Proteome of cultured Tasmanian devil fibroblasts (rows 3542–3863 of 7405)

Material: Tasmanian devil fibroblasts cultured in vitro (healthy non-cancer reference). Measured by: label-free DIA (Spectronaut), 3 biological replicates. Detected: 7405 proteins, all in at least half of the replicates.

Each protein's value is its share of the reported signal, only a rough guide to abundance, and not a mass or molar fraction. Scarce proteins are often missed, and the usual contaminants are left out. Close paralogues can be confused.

PTPRD (protein-tyrosine-phosphatase): 18 ppm; NDC1 (Nucleoporin NDC1): 18 ppm; L1CAM (L1 cell adhesion molecule): 18 ppm; EEFSEC (Eukaryotic elongation factor, selenocysteine-tRNA specific): 18 ppm; REX1BD (Required for excision 1-B domain containing): 18 ppm; TMEM120A (Transmembrane protein 120A): 18 ppm; CRYZL1 (Crystallin zeta like 1): 18 ppm; PRELP (Proline and arginine rich end leucine rich repeat protein): 18 ppm; SLC30A1 (Solute carrier family 30 member 1): 18 ppm; RIPOR1 (RHO family interacting cell polarization regulator 1): 18 ppm; GGA1 (Golgi associated, gamma adaptin ear containing, ARF binding protein 1): 18 ppm; PHF5A (PHD finger protein 5A): 18 ppm; PTCD3 (Small ribosomal subunit protein mS39): 18 ppm; MTSS2 (MTSS I-BAR domain containing 2): 18 ppm; TRIP11 (Thyroid hormone receptor interactor 11): 18 ppm; TUBGCP4 (Gamma-tubulin complex component): 18 ppm; RBM5 (RNA binding motif protein 5): 18 ppm; TRMT5 (tRNA (guanine(37)-N1)-methyltransferase): 18 ppm; DNAJB2 (J domain-containing protein): 18 ppm; EXOC6B (Exocyst complex component): 18 ppm; KNTC1 (Kinetochore associated 1): 18 ppm; UXS1 (UDP-glucuronic acid decarboxylase 1): 18 ppm; A0A7N4V4B4 (Chromo domain-containing protein): 18 ppm; SMARCA1 (SWI/SNF related, matrix associated, actin dependent regulator of chromatin, subfamily a, member 1): 18 ppm; MTMR9 (Myotubularin phosphatase domain-containing protein): 18 ppm; KIAA2013 (KIAA2013): 18 ppm; COQ3 (Ubiquinone biosynthesis O-methyltransferase, mitochondrial): 18 ppm; LIMA1 (LIM domain and actin binding 1): 18 ppm; GOPC (Golgi associated PDZ and coiled-coil motif containing): 18 ppm.
CSF1 (Macrophage colony-stimulating factor 1): 18 ppm; PIK3C2B (Phosphatidylinositol-4-phosphate 3-kinase catalytic subunit type 2 beta): 18 ppm; INTS13 (Integrator complex subunit 13): 18 ppm; ALDH2 (Aldehyde dehydrogenase domain-containing protein): 18 ppm; ZFPL1 (Zinc finger protein-like 1): 18 ppm; BAG1 (Ubiquitin-like domain-containing protein): 18 ppm; HYCC1 (Family with sequence similarity 126 member A): 18 ppm; DDX10 (ATP-dependent RNA helicase): 18 ppm; CBR4 (Carbonyl reductase 4): 18 ppm; COG3 (Conserved oligomeric Golgi complex subunit 3): 18 ppm; OSTM1 (Osteoclastogenesis associated transmembrane protein 1): 18 ppm; TIMM8A (Mitochondrial import inner membrane translocase subunit): 18 ppm; TRAF5 (TNF receptor-associated factor): 18 ppm; SRR (L-serine ammonia-lyase): 18 ppm; RFC3 (Replication factor C subunit 3): 18 ppm; SMARCC2 (SWI/SNF related, matrix associated, actin dependent regulator of chromatin subfamily c member 2): 18 ppm; DBR1 (Debranching RNA lariats 1): 18 ppm; ZDHHC24 (Palmitoyltransferase): 18 ppm; TK2 (Thymidine kinase 2): 18 ppm; FBXO3 (F-box protein 3): 18 ppm; STRIP1 (Striatin interacting protein 1): 18 ppm; SERPINI1 (Serpin family I member 1): 18 ppm; APP (Amyloid-beta A4 protein): 18 ppm; UQCC2 (Ubiquinol-cytochrome-c reductase complex assembly factor 2): 18 ppm; BABAM1 (BRISC and BRCA1 A complex member 1): 18 ppm; TUBGCP2 (Gamma-tubulin complex component): 18 ppm; PARVB (Parvin beta): 18 ppm; RND3 (Rho-related GTP-binding protein RhoE): 18 ppm; TTC19 (Tetratricopeptide repeat domain 19): 18 ppm.
PPP6R2 (Protein phosphatase 6 regulatory subunit 2): 18 ppm; SPAG1 (Sperm associated antigen 1): 17 ppm; HCFC2 (Host cell factor C2): 17 ppm; SAP30BP (SAP30 binding protein): 17 ppm; CERT1 (Ceramide transfer protein): 17 ppm; MED23 (Mediator of RNA polymerase II transcription subunit 23): 17 ppm; NCOR2 (Nuclear receptor corepressor 2): 17 ppm; NELFA (Negative elongation factor complex member A): 17 ppm; GTPBP3 (GTP binding protein 3, mitochondrial): 17 ppm; RUFY3 (RUN and FYVE domain containing 3): 17 ppm; RNF214 (Ring finger protein 214): 17 ppm; ITGA6 (Integrin subunit alpha 6): 17 ppm; CTCF (CCCTC-binding factor): 17 ppm; BAG5 (BAG cochaperone 5): 17 ppm; ESF1 (ESF1 nucleolar pre-rRNA processing protein homolog): 17 ppm; TBC1D15 (TBC1 domain family member 15): 17 ppm; RRP15 (RRP15-like protein): 17 ppm; DESI2 (Desumoylating isopeptidase 2): 17 ppm; MKI67 (FHA domain-containing protein): 17 ppm; DPY19L1 (Dpy-19 like C-mannosyltransferase 1): 17 ppm; AGPAT3 (Phospholipid/glycerol acyltransferase domain-containing protein): 17 ppm; TIMM9 (Mitochondrial import inner membrane translocase subunit): 17 ppm; TEFM (Transcription elongation factor, mitochondrial): 17 ppm; CCDC51 (Coiled-coil domain containing 51): 17 ppm; LYPLAL1 (palmitoyl-protein hydrolase): 17 ppm; INTS1 (Integrator complex subunit 1): 17 ppm; STK39 (non-specific serine/threonine protein kinase): 17 ppm; FDX1 (Ferredoxin 1): 17 ppm; LRCH1 (Leucine rich repeats and calponin homology domain containing 1): 17 ppm.
AGPAT2 (1-acyl-sn-glycerol-3-phosphate acyltransferase): 17 ppm; CBLB (E3 ubiquitin-protein ligase CBL): 17 ppm; FAM234A (Family with sequence similarity 234 member A): 17 ppm; MRPL2 (Mitochondrial ribosomal protein L2): 17 ppm; PDK2 (Protein-serine/threonine kinase): 17 ppm; RASA4B (RAS p21 protein activator 4): 17 ppm; DXO (Decapping nuclease): 17 ppm; C12orf29 (RNA ligase 1): 17 ppm; MRPL58 (Mitochondrial ribosomal protein L58): 17 ppm; TMEM11 (Transmembrane protein 11): 17 ppm; ADGRE5 (Adhesion G protein-coupled receptor E5): 17 ppm; FAM91A1 (Family with sequence similarity 91 member A1): 17 ppm; LOC100928587 (MSP domain-containing protein): 17 ppm; VPS35L (VPS35 endosomal protein-sorting factor-like): 17 ppm; LOC100922210 (PID domain-containing protein): 17 ppm; ACBD4 (Acyl-CoA binding domain containing 4): 17 ppm; G3X2K5 (RNA polymerase II-associated factor 1 homolog): 17 ppm; BOK (BCL2 family apoptosis regulator BOK): 17 ppm; TM2D2 (TM2 domain containing 2): 17 ppm; A0A7N4UZS7 (Prune homolog 2 with BCH domain): 17 ppm; VTI1B (Vesicle transport through interaction with t-SNAREs 1B): 17 ppm; DNAJB6 (DnaJ heat shock protein family (Hsp40) member B6): 17 ppm; NDUFAF2 (NADH:ubiquinone oxidoreductase complex assembly factor 2): 17 ppm; RAF1 (non-specific serine/threonine protein kinase): 17 ppm; RTF1 (Plus3 domain-containing protein): 17 ppm; SIRT6 (Sirtuin 6): 17 ppm; SLC6A4 (Transporter): 17 ppm; C3H1orf50 (DUF2452 domain-containing protein): 17 ppm; ERGIC2 (Endoplasmic reticulum-Golgi intermediate compartment protein): 17 ppm.
ST8SIA1 (ST8 alpha-N-acetyl-neuraminide alpha-2,8-sialyltransferase 1): 17 ppm; A0A7N4V3J7 (TOG domain-containing protein): 17 ppm; LYPLA2 (palmitoyl-protein hydrolase): 17 ppm; CPD (Carboxypeptidase D): 17 ppm; RANBP9 (RAN binding protein 9): 17 ppm; SF3B6 (Splicing factor 3b subunit 6): 17 ppm; MRPS27 (Mitochondrial ribosomal protein S27): 17 ppm; SHOC2 (SHOC2 leucine rich repeat scaffold protein): 17 ppm; NDUFC2 (NADH dehydrogenase [ubiquinone] 1 subunit C2): 17 ppm; MRPL54 (Large ribosomal subunit protein mL54): 17 ppm; SDAD1 (Protein SDA1): 17 ppm; SPEN (Spen family transcriptional repressor): 17 ppm; TRMT6 (tRNA (adenine(58)-N(1))-methyltransferase non-catalytic subunit TRM6): 17 ppm; SMPD1 (Sphingomyelin phosphodiesterase): 17 ppm; CRYBG1 (Crystallin beta-gamma domain containing 1): 17 ppm; HEATR3 (HEAT repeat containing 3): 17 ppm; WASHC2C (FAM21/CAPZIP domain-containing protein): 17 ppm; PIP5K1C (Phosphatidylinositol-4-phosphate 5-kinase type 1 gamma): 17 ppm; CHMP1A (Charged multivesicular body protein 1A): 17 ppm; ILKAP (PPM-type phosphatase domain-containing protein): 17 ppm; RCBTB1 (RCC1 and BTB domain containing protein 1): 17 ppm; CERS6 (Ceramide synthase 6): 17 ppm; DPY19L4 (Dpy-19 like 4): 17 ppm; EEPD1 (Endonuclease/exonuclease/phosphatase family domain-containing protein 1): 17 ppm; SF3B5 (Splicing factor 3B subunit 5): 17 ppm; GOLGA4 (Golgin A4): 17 ppm; ASAP1 (ArfGAP with SH3 domain, ankyrin repeat and PH domain 1): 17 ppm; SYMPK (Symplekin scaffold protein): 17 ppm; NSD2 (Nuclear receptor binding SET domain protein 2): 17 ppm.
MAEA (RING-type E3 ubiquitin transferase): 17 ppm; LRRC8A (Leucine rich repeat containing 8 VRAC subunit A): 17 ppm; PEAK1 (Pseudopodium enriched atypical kinase 1): 17 ppm; MIER1 (MIER1 transcriptional regulator): 17 ppm; PITRM1 (Pitrilysin metalloproteinase 1): 17 ppm; MTX3 (Metaxin 3): 17 ppm; C1QTNF6 (C1q and TNF related 6): 17 ppm; PDK1 (Protein-serine/threonine kinase): 17 ppm; SLAIN2 (SLAIN motif family member 2): 17 ppm; EXOC5 (Exocyst complex component 5): 17 ppm; EMG1 (EMG1 N1-specific pseudouridine methyltransferase): 17 ppm; MOB3A (MOB kinase activator 3A): 17 ppm; MFSD5 (Molybdate-anion transporter): 17 ppm; TOMM7 (Mitochondrial import receptor subunit TOM7 homolog): 17 ppm; ZC3H13 (Zinc finger CCCH-type containing 13): 17 ppm; DCUN1D5 (DCN1-like protein): 16 ppm; SDF2L1 (MIR domain-containing protein): 16 ppm; DCXR (Dicarbonyl and L-xylulose reductase): 16 ppm; ZWINT (ZW10 interacting kinetochore protein): 16 ppm; BCAS2 (Pre-mRNA-splicing factor SPF27): 16 ppm; MRPS7 (Mitochondrial ribosomal protein S7): 16 ppm; IRF2BPL (Interferon regulatory factor 2-binding protein 1 & 2 zinc finger domain-containing protein): 16 ppm; THBS2 (Thrombospondin 2): 16 ppm; NQO1 (NAD(P)H quinone dehydrogenase 1): 16 ppm; SERPINE2 (Serpin family E member 2): 16 ppm; DOCK1 (Dedicator of cytokinesis 1): 16 ppm; CREBBP (histone acetyltransferase): 16 ppm; ACYP2 (Acylphosphatase): 16 ppm; MRPS22 (Mitochondrial ribosomal protein S22): 16 ppm.
PRUNE1 (DHHA2 domain-containing protein): 16 ppm; ZC3H11A (C3H1-type domain-containing protein): 16 ppm; TMEM119 (Transmembrane protein 119): 16 ppm; DCAF10 (DDB1- and CUL4-associated factor 10): 16 ppm; A0A7N4NLD8 (Mitochondrial ribosomal protein L21): 16 ppm; TOR4A (Torsin family 4 member A): 16 ppm; VTI1A (Vesicle transport through interaction with t-SNAREs 1A): 16 ppm; POLR3C (DNA-directed RNA polymerase III subunit RPC3): 16 ppm; REEP4 (Receptor expression-enhancing protein): 16 ppm; WIPI1 (WD repeat domain, phosphoinositide interacting 1): 16 ppm; CCDC6 (Coiled-coil domain containing 6): 16 ppm; SRGAP1 (SLIT-ROBO Rho GTPase activating protein 1): 16 ppm; RILPL1 (Rab interacting lysosomal protein like 1): 16 ppm; GIGYF1 (GRB10 interacting GYF protein 1): 16 ppm; LOC116423152 (TAFII55 protein conserved region domain-containing protein): 16 ppm; SYAP1 (Synapse associated protein 1): 16 ppm; COX7A2L (Cytochrome c oxidase subunit 7A2 like): 16 ppm; GRIPAP1 (GRIP1 associated protein 1): 16 ppm; CHD7 (DNA helicase): 16 ppm; BAD (BCL2 associated agonist of cell death): 16 ppm; SLC7A6 (Solute carrier family 7 member 6): 16 ppm; NRIP1 (Nuclear receptor interacting protein 1): 16 ppm; TMEM18 (Transmembrane protein 18): 16 ppm; GCSH (Glycine cleavage system H protein): 16 ppm; FUT11 (Alpha-(1,3)-fucosyltransferase): 16 ppm; DOHH (Deoxyhypusine hydroxylase): 16 ppm; RAPH1 (Ras association (RalGDS/AF-6) and pleckstrin homology domains 1): 16 ppm; TIMM23B (Mitochondrial import inner membrane translocase subunit TIM23): 16 ppm; LOC105749541 (Uncharacterized protein): 16 ppm.
PLPP2 (Phosphatidic acid phosphatase type 2/haloperoxidase domain-containing protein): 16 ppm; NR4A2 (Nuclear receptor subfamily 4 group A member 2): 16 ppm; SFXN2 (Sidoreflexin): 16 ppm; TRMT11 (tRNA (guanine(10)-N2)-methyltransferase homolog): 16 ppm; DMAC1 (DUF4536 domain-containing protein): 16 ppm; ARMT1 (Sugar phosphate phosphatase): 16 ppm; CLCC1 (Chloride channel CLIC-like protein 1): 16 ppm; PTER (Phosphotriesterase-related protein): 16 ppm; LOC100934370 (Dol-P-Glc:Glc(2)Man(9)GlcNAc(2)-PP-Dol alpha-1,2-glucosyltransferase): 16 ppm; PEX16 (Peroxisomal membrane protein PEX16): 16 ppm; DHX57 (DExH-box helicase 57): 16 ppm; MICU2 (Mitochondrial calcium uptake 2): 16 ppm; GPR107 (G protein-coupled receptor 107): 16 ppm; ZFYVE19 (FYVE zinc finger domain-containing protein): 16 ppm; DDX51 (ATP-dependent RNA helicase): 16 ppm; NEU1 (exo-alpha-sialidase): 16 ppm; MTX2 (Metaxin 2): 16 ppm; MRPS17 (Mitochondrial ribosomal protein S17): 16 ppm; MFSD10 (Major facilitator superfamily (MFS) profile domain-containing protein): 16 ppm; CTTNBP2NL (CTTNBP2 N-terminal like): 16 ppm; STXBP5 (Syntaxin binding protein 5): 16 ppm; NUDT22 (Nudix hydrolase 22): 16 ppm; COG4 (Conserved oligomeric Golgi complex subunit 4): 16 ppm; OSBPL8 (Oxysterol-binding protein): 16 ppm; VAMP4 (V-SNARE coiled-coil homology domain-containing protein): 16 ppm; PLA2G15 (Phospholipase A2 group XV): 16 ppm; C3 (Complement C3): 16 ppm; ADAM9 (ADAM metallopeptidase domain 9): 16 ppm; DGKQ (Diacylglycerol kinase): 16 ppm.
AGPAT4 (1-acylglycerol-3-phosphate O-acyltransferase 4): 16 ppm; AAR2 (Protein AAR2 homolog): 16 ppm; APAF1 (Apoptotic peptidase activating factor 1): 16 ppm; LOC100917146 (Sulfotransferase): 16 ppm; TBC1D2B (TBC1 domain family member 2B): 16 ppm; ANKRD22 (Ankyrin repeat domain 22): 16 ppm; LMF1 (Lipase maturation factor): 16 ppm; PRMT7 (Protein arginine N-methyltransferase): 16 ppm; SORBS3 (Sorbin and SH3 domain containing 3): 16 ppm; RNASEH1 (Ribonuclease H1): 16 ppm; COL4A1 (Collagen type IV alpha 1 chain): 16 ppm; HOOK1 (Hook microtubule tethering protein 1): 16 ppm; STAG1 (Cohesin subunit SA): 16 ppm; LOC100921588 (Septin): 16 ppm; FMNL3 (Formin like 3): 16 ppm; SMS (Spermine synthase): 16 ppm; TACC1 (Transforming acidic coiled-coil containing protein 1): 16 ppm; RABGEF1 (RAB guanine nucleotide exchange factor 1): 16 ppm; PPIC (Peptidyl-prolyl cis-trans isomerase): 16 ppm; AEBP1 (F5/8 type C domain-containing protein): 16 ppm; SAP130 (Sin3A associated protein 130): 16 ppm; MAPK9 (Stress-activated protein kinase JNK): 16 ppm; NKIRAS2 (NFKB inhibitor interacting Ras like 2): 16 ppm; TAP2 (ABC-type antigen peptide transporter): 16 ppm; PIK3C3 (Phosphatidylinositol 3-kinase catalytic subunit type 3): 16 ppm; SMAP1 (Small ArfGAP 1): 16 ppm; MICALL2 (MICAL like 2): 16 ppm; ZDHHC17 (Palmitoyltransferase): 16 ppm; HGSNAT (DUF5009 domain-containing protein): 16 ppm.
TIPIN (TIMELESS-interacting protein): 16 ppm; USP11 (Ubiquitin carboxyl-terminal hydrolase): 16 ppm; C6orf120 (Chromosome 6 open reading frame 120): 16 ppm; LOC111719883 (NADP-dependent oxidoreductase domain-containing protein): 16 ppm; SLC38A2 (Solute carrier family 38 member 2): 16 ppm; CD276 (Ig-like domain-containing protein): 16 ppm; CRYM (Ketimine reductase mu-crystallin): 16 ppm; PLCB1 (1-phosphatidylinositol 4,5-bisphosphate phosphodiesterase): 16 ppm; TCF25 (Transcription factor 25): 16 ppm; SBNO1 (Strawberry notch homolog 1): 16 ppm; CAB39L (Calcium binding protein 39 like): 16 ppm; PPP1CC (Serine/threonine-protein phosphatase): 16 ppm; GNL3L (CP-type G domain-containing protein): 16 ppm; RAB3A (Ras-related protein Rab-3): 16 ppm; SRD5A3 (Polyprenol reductase): 16 ppm; RBM42 (RNA-binding protein 42): 16 ppm; RBPJ (Recombination signal binding protein for immunoglobulin kappa J region): 16 ppm; PNPLA6 (Patatin like phospholipase domain containing 6): 16 ppm; DENND5A (DENN domain containing 5A): 16 ppm; POLR2F (DNA-directed RNA polymerases I, II, and III subunit RPABC2): 16 ppm; ZFYVE21 (Zinc finger FYVE-type containing 21): 16 ppm; ABCB8 (ATP binding cassette subfamily B member 8): 16 ppm; PNKP (Polynucleotide kinase 3'-phosphatase): 16 ppm; NHP2 (Ribonucloprotein): 15 ppm; PDP1 (Pyruvate dehydrogenase phosphatase catalytic subunit 1): 15 ppm; RUFY1 (RUN and FYVE domain containing 1): 15 ppm; UBE2O (Ubiquitin conjugating enzyme E2 O): 15 ppm; ARL6 (ADP-ribosylation factor-like protein 6): 15 ppm; PPIL3 (Peptidyl-prolyl cis-trans isomerase): 15 ppm.
SPG11 (SPG11 vesicle trafficking associated, spatacsin): 15 ppm; KIF3A (Kinesin-like protein): 15 ppm; RAB33A (RAB33A, member RAS oncogene family): 15 ppm; EEF1AKMT1 (EEF1A lysine methyltransferase 1): 15 ppm; PIH1D1 (PIH1 domain containing 1): 15 ppm; PRTFDC1 (Phosphoribosyl transferase domain containing 1): 15 ppm; AGPAT5 (Phospholipid/glycerol acyltransferase domain-containing protein): 15 ppm; YTHDF2 (YTH domain-containing family protein): 15 ppm; AHCTF1 (AT-hook containing transcription factor 1): 15 ppm; SELENOK (Selenoprotein K): 15 ppm; XAB2 (XPA binding protein 2): 15 ppm; ELP5 (Elongator complex protein 5): 15 ppm; ADPRS (ADP-ribosylserine hydrolase): 15 ppm; METTL14 (N6-adenosine-methyltransferase non-catalytic subunit): 15 ppm; EIF4E3 (Eukaryotic translation initiation factor 4E family member 3): 15 ppm; ARHGEF12 (Rho guanine nucleotide exchange factor 12): 15 ppm; TATDN3 (TatD DNase domain containing 3): 15 ppm; MGST1 (glutathione transferase): 15 ppm; PHYH (phytanoyl-CoA dioxygenase): 15 ppm; ELOA (TFIIS N-terminal domain-containing protein): 15 ppm; WDR7 (WD repeat domain 7): 15 ppm; TMEM129 (Transmembrane protein 129, E3 ubiquitin ligase): 15 ppm; CSNK1G1 (non-specific serine/threonine protein kinase): 15 ppm; SETD7 (SET domain containing 7, histone lysine methyltransferase): 15 ppm; ZCCHC24 (CCHC-type domain-containing protein): 15 ppm; TMEM41A (Transmembrane protein 41A): 15 ppm; EML3 (EMAP like 3): 15 ppm; CCDC43 (Coiled-coil domain-containing protein 43): 15 ppm; ASAP2 (ArfGAP with SH3 domain, ankyrin repeat and PH domain 2): 15 ppm.
NACC1 (Nucleus accumbens associated 1): 15 ppm; LIMD2 (LIM domain containing 2): 15 ppm; TARBP1 (TAR (HIV-1) RNA binding protein 1): 15 ppm.